**Transducin/WD40 repeat-like superfamily protein (At1g20540) in Arabidopsis thaliana**

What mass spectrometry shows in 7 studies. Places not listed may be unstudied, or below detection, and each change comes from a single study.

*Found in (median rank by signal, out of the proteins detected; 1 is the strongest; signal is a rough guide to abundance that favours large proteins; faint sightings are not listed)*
• seed | no. 2800 of 7800 (1 study)
• seedling | no. 2900 of 5700 (4 studies, 2300 to 4400)
• whole plant | no. 3300 of 5400 (2 studies, 2500 to 4200)